Protein changes in Zymomonas mobilis ZM4 after 30 minutes of oxygen exposure

Anaerobically grown Zymomonas mobilis ZM4 in glucose minimal medium was moved into air at mid-exponential phase. Proteins after 30 minutes of oxygen exposure were compared with the same cultures sampled just before transfer. Iron–sulfur cluster enzymes are especially vulnerable to oxidative damage, and cells repair or rebuild these clusters using dedicated assembly systems such as SUF.

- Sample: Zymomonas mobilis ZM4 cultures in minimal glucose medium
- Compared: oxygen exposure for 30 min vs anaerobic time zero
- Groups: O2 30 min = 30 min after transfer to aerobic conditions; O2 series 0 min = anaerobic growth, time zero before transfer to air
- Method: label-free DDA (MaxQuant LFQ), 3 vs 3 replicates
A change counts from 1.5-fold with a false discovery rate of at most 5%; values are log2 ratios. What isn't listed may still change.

Of 1577 proteins compared, 51 were higher and 19 lower in “O2 30 min” than in “O2 series 0 min”.

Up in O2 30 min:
- ZMO1753 Oxidoreductase FAD/NAD(P)-binding domain protein [Q5NLN3]	+3.4, 3/3 agree, q=6e-09
- ZMO1732 Alkyl hydroperoxide reductase/ Thiol specific antioxidant/ Mal allergen [Q5NLQ4]	+2.3, 3/3 agree, q=2e-07
- ZMO0678 Nitroreductase [Q5NPQ8]	+2.1, 3/3 agree, q=1e-05
- ZMO1211 Pyridine nucleotide-disulfide oxidoreductase dimerization region [Q5NN75]	+1.9, 3/3 agree, q=2e-07
- ZMO2009 DUF465 domain-containing protein [D2N0W5]	+1.8, 3/3 agree, q=0.0006
- ZMO0256 D-lactate dehydrogenase (EC 1.1.1.28) [Q5NQX4]	+1.7, 3/3 agree, q=2e-06
- ZMO0085 Methyl-accepting chemotaxis sensory transducer [Q5NRE5]	+1.5, 3/3 agree, q=1e-05
- ZMO1113 FAD-dependent pyridine nucleotide-disulfide oxidoreductase [Q5NNH3]	+1.4, 3/3 agree, q=2e-06
- ZMO1603 Beta-lactamase hydrolase-like protein phosphatase-like domain-containing protein [Q5NM33]	+1.4, 3/3 agree, q=0.0001
- ZMO0422 Transcriptional regulator, BadM/Rrf2 family [Q5NQF8]	+1.3, 3/3 agree, q=6e-05
- leuA 2-isopropylmalate synthase (EC 2.3.3.13) (Alpha-IPM synthase) (Alpha-isopropylmalate synthase) [Q5NP33]	+1.3, 3/3 agree, q=2e-06
- hpf Ribosome hibernation promoting factor (HPF) [Q5NRJ2]	+1.3, 3/3 agree, q=1e-05
- ZMO1060 Superoxide dismutase (EC 1.15.1.1) [Q5NNM6]	+1.2, 3/3 agree, q=0.0001
- ZMO1754 Aldehyde Dehydrogenase [Q5NLN2]	+1.1, 3/3 agree, q=4e-06
- ZMO0754 Sterol-binding domain protein [Q5NPI2]	+1.1, 3/3 agree, q=0.0007
- ddh 2-hydroxyacid dehydrogenase homolog [P30799]	+1.1, 3/3 agree, q=6e-05
- ZMO1874 BolA family protein [Q5NLB2]	+1.0, 3/3 agree, q=0.0007
- ZMO0405 ATP-dependent Clp protease, ATP-binding subunit clpA [Q5NQH5]	+1.0, 3/3 agree, q=2e-06
- ZMO0740 CsbD family protein [Q5NPJ6]	+1.0, 3/3 agree, q=6e-05
- ZMO0753 Glutaredoxin 3 [Q5NPI3]	+1.0, 3/3 agree, q=9e-05
- ZMO1873 Glutaredoxin [Q5NLB3]	+0.9, 3/3 agree, q=0.0005
- ZMO1872 DUF4230 domain-containing protein [Q5NLB4]	+0.9, 3/3 agree, q=0.0002
- ZMO1495 ATP/cobalamin adenosyltransferase [Q5NME1]	+0.9, 3/3 agree, q=0.0006
- ZMO0989 Heat shock protein Hsp20 [Q5NNU7]	+0.9, 3/3 agree, q=0.02
- ZMO0443 Ribonucleoside-diphosphate reductase subunit beta (EC 1.17.4.1) [Q5NQD8]	+0.9, 3/3 agree, q=6e-05
- ZMO1372 Short-chain dehydrogenase/reductase SDR [Q5NMR4]	+0.9, 3/3 agree, q=0.03
- msrA Peptide methionine sulfoxide reductase MsrA [Q5NNT8]	+0.8, 3/3 agree, q=0.0006
- ZMO0674 Cupin domain-containing protein [Q5NPR2]	+0.8, 3/3 agree, q=0.002
- ZMO0425 FeS assembly ATPase SufC [Q5NQF5]	+0.8, 3/3 agree, q=0.0001
- ZMO1007 Uncharacterized protein [Q5NNS9]	+0.8, 3/3 agree, q=0.0006
- ZMO1587 Uncharacterized protein [Q5NM49]	+0.8, 3/3 agree, q=0.02
- ZMO0426 SufBD protein [Q5NQF4]	+0.8, 3/3 agree, q=0.0001
- ZMO0286 26 kDa periplasmic immunogenic protein [Q5NQU4]	+0.8, 3/3 agree, q=0.0007
- ZMO0036 DUF1491 family protein [Q5NRJ4]	+0.8, 3/3 agree, q=0.006
- ZMO0631 Sigma54 specific transcriptional regulator, Fis family [Q5NPV1]	+0.8, 3/3 agree, q=0.0008
- ZMO1861 2-nitropropane dioxygenase NPD [D2YW28]	+0.7, 3/3 agree, q=0.0003
- ZMO0423 FeS assembly protein SufB [Q5NQF7]	+0.7, 3/3 agree, q=0.0001
- ZMO0428 FeS assembly SUF system protein [Q3V8G5]	+0.7, 3/3 agree, q=0.04
- ZMO0174 SnoaL [Q5NR56]	+0.7, 3/3 agree, q=0.0001
- ZMO0429 Iron-sulfur cluster assembly accessory protein [Q5NQF2]	+0.7, 3/3 agree, q=0.0007
- ZMO1776 Aminopeptidase (EC 3.4.11.-) [Q5NLL0]	+0.7, 3/3 agree, q=5e-05
- rpoH RNA polymerase sigma factor RpoH [P50512]	+0.7, 3/3 agree, q=0.0006
- ZMO0231 Uncharacterized protein [Q5NQZ9]	+0.7, 3/3 agree, q=0.0003
- ZMO0427 Cysteine desulfurase (EC 2.8.1.7) [Q5NQF3]	+0.7, 3/3 agree, q=4e-05
- ZMO1097 Thioredoxin [Q5NNI9]	+0.6, 3/3 agree, q=0.002
- ZMO0037 Putative PTS IIA-like nitrogen-regulatory protein PtsN [Q5NRJ3]	+0.6, 3/3 agree, q=0.0007
- ZMO1875 Aldolase [Q5NLB1]	+0.6, 3/3 agree, q=0.001
- ZMO0994 Late embryogenesis abundant protein [Q5NNU2]	+0.6, 3/3 agree, q=0.01
- ZMO0215 5-formyltetrahydrofolate cyclo-ligase (EC 6.3.3.2) [Q5NR15]	+0.6, 3/3 agree, q=0.0005
- ZMO1561 Short-chain dehydrogenase/reductase SDR [Q5NM75]	+0.6, 3/3 agree, q=0.006
- uvrB UvrABC system protein B [Q56998]	+0.6, 3/3 agree, q=0.0002

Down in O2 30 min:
- ZMO0033 UPF0260 protein ZMO0033 [Q5NRJ7]	-2.0, 3/3 agree, q=4e-05
- ZMO0394 Uncharacterized protein [Q5NQI6]	-1.9, 3/3 agree, q=0.006
- ZMO1827 Nitrogenase molybdenum-iron cofactor biosynthesis protein NifN (EC 1.18.6.1) [Q5NLF9]	-1.5, 3/3 agree, q=0.001
- ZMO0069 Major tail tube protein [Q5NRG1]	-1.3, 3/3 agree, q=0.0004
- ZMO1824 Nitrogenase protein alpha chain (EC 1.18.6.1) [Q5NLG2]	-1.3, 3/3 agree, q=0.0004
- ZMO1020 Orn/DAP/Arg decarboxylase 2 [Q5NNR6]	-1.2, 3/3 agree, q=0.0001
- ZMO0744 Transporter [Q5NPJ2]	-1.1, 2/2 agree, q=0.02
- ZMO1825 Nitrogenase molybdenum-iron protein beta chain (EC 1.18.6.1) [Q5NLG1]	-1.0, 3/3 agree, q=0.0001
- ZMO0469 Uncharacterized protein [Q5NQB2]	-0.8, 3/3 agree, q=0.002
- ZMO1317 Thymidylate kinase [Q5NMW9]	-0.8, 3/3 agree, q=0.001
- ZMO0681 CRISPR-associated helicase Cas3 family [Q5NPQ5]	-0.7, 3/3 agree, q=0.006
- ZMO0548 Signal transduction histidine kinase [Q5NQ33]	-0.7, 3/3 agree, q=0.001
- ZMO0508 GCN5-related N-acetyltransferase [Q5NQ73]	-0.7, 3/3 agree, q=0.005
- ZMO0591 NifU-like involved in Fe-S cluster formation [Q5NPZ0]	-0.7, 3/3 agree, q=0.001
- ZMO1403 Peptidase M23 [Q5NMN3]	-0.6, 3/3 agree, q=0.0008
- ZMO1027 Anaerobic ribonucleoside-triphosphate reductase activating protein [Q5NNQ9]	-0.6, 3/3 agree, q=0.002
- ZMO1826 Nitrogenase MoFe cofactor biosynthesis protein NifE (EC 1.18.6.1) [Q5NLG0]	-0.6, 3/3 agree, q=0.04
- ZMO1026 Uncharacterized protein [Q5NNR0]	-0.6, 3/3 agree, q=0.02
- nifH Nitrogenase iron protein [Q5NLG3]	-0.6, 3/3 agree, q=0.004

Oxidative-stress and thiol–redox defences rise: alkyl hydroperoxide reductase, superoxide dismutase, glutaredoxins and methionine sulfoxide reductase MsrA. The iron–sulfur assembly proteins SufC and a BolA-family protein begin to increase. Several nitrogenase subunits and cofactor-biosynthesis proteins fall, consistent with the oxygen sensitivity of nitrogen fixation.